# Rattus norvegicus Coasy, Bifunctional coenzyme A synthase

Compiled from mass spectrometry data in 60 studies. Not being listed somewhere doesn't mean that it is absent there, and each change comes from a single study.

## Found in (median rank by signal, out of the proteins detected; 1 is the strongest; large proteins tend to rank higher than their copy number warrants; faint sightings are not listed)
- cerebellar white matter	#820 of 4900 (1 study)
- kidney tubules	#960 of 5900 (1 study)
- frontal cortex	#1000 of 5800 (2 studies, 660 to 1400)
- cerebellum molecular layer	#990 of 5100 (1 study)
- liver	#1100 of 3600 (8 studies, middle half 1000 to 1500)
- kidney	#1400 of 6200 (4 studies, 1200 to 1700)
- trigeminal ganglion	#1300 of 4800 (1 study)
- primary hepatocytes	#930 of 2200 (1 study)
- nucleus accumbens	#1600 of 5900 (2 studies, 1300 to 1900)
- left ventricle	#1600 of 5400 (1 study)
- right ventricle	#1600 of 5300 (1 study)
- neurointermediate lobe of pituitary	#2100 of 7400 (2 studies, 1500 to 2600)
- medial prefrontal cortex	#1600 of 4500 (1 study)
- left atrium	#1900 of 5600 (1 study)
- Sertoli cells	#1700 of 4400 (1 study)
- heart left ventricle	#1500 of 3300 (4 studies, 1400 to 1900)
- INS-1E cells	#2100 of 6300 (2 studies, 1600 to 2600)
- NR8383 cells	#2100 of 6000 (1 study)
- glomerulus	#2200 of 6200 (1 study)
- right atrium	#2100 of 5700 (1 study)
- prostate	#1800 of 3900 (1 study)
- hippocampus	#2000 of 4800 (7 studies, 1300 to 2600)
- atrial cardiomyocytes	#1900 of 4400 (1 study)
- cortical neurons	#2000 of 4700 (1 study)
- submandibular gland	#2100 of 4700 (1 study)
- cardiomyocytes	#2200 of 5500 (1 study)
- cochlea	#1400 of 2000 (1 study)
- cultured neuronal cells	#2500 of 6300 (1 study)
- spermatids	#2100 of 4200 (1 study)
- spermatocytes	#2100 of 4300 (1 study)
- neocortex	#1900 of 3300 (1 study)
- heart	#2300 of 4600 (5 studies, 1300 to 2800)
- testis	#2500 of 5600 (1 study)
- spinal cord	#2800 of 6700 (2 studies, 1100 to 4600)
- INS-1 cells	#2500 of 5000 (1 study)
- medial amygdala	#2400 of 4500 (1 study)
- oligodendrocyte precursor cells	#2100 of 3400 (1 study)
- PC12 cells	#2400 of 3900 (1 study)
- bone marrow mesenchymal stromal cells	#3500 of 7300 (1 study)
- brain	#2600 of 3900 (3 studies, 2100 to 2800)
- lung	#3700 of 7600 (2 studies, 3000 to 4500)
- primitive heart tube	#4600 of 7100 (1 study)
- heart primordium	#4700 of 7200 (1 study)

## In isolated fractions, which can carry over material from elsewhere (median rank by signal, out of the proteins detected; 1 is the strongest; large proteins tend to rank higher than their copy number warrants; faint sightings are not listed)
- frontal cortex, synaptosomes	#1200 of 6700 (1 study)
- INS-1E cells, cytoplasm	#1500 of 6800 (1 study)

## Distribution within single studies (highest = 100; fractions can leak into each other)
- kidney 100, testis 45, skeletal muscle 33, lung 33
- fractions of INS-1E cells: cytoplasm 100, whole 45, membranes 18, nucleus 8

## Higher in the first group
- membrane-enriched fraction of rat L6 myoblast cell line differentiated into myotubes | 1 day of differentiation vs undifferentiated myoblasts | 1.4-fold (n=3)
- membrane-enriched fraction of rat L6 myoblast cell line differentiated into myotubes | 3 days of differentiation vs undifferentiated myoblasts | 2.1-fold (n=3)
- membrane-enriched fraction of rat L6 myoblast cell line differentiated into myotubes | 7-day myotubes vs undifferentiated myoblasts | 3.6-fold (n=3)

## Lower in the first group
- colonic epithelial cells isolated from male Wistar Munich rats | bile acid diet (1% w/w, 10 days) vs control diet | 1.4-fold (n=5)
- neonatal rat ventricular myocytes in culture | Tbx18 transduction vs GFP transduction | 1.5-fold (n=5)

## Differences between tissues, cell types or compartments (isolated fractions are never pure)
- Rattus norvegicus INS-1E cells | cytoplasm vs total lysate | 1.7-fold higher (n=3)
- Rattus norvegicus INS-1E cells | membrane fraction vs total lysate | 2.9-fold lower (n=3)
- Rattus norvegicus INS-1E cells | nucleus vs total lysate | 5.7-fold lower (n=3)
- Rattus norvegicus | tubules vs glomeruli, after ex vivo perifusion | 4.3-fold higher (n=3)
- heart tissue of rats | left atrium vs left ventricle | 1.6-fold lower (n=3)
- Rattus norvegicus | lung vs kidney | 3.3-fold lower (n=4)
- heart tissue of rats | right atrium vs right ventricle | 1.7-fold lower (n=3)
- Rattus norvegicus | leg muscle vs kidney | 2.7-fold lower (n=4)
- Rattus norvegicus | testis vs kidney | 2.1-fold lower (n=4)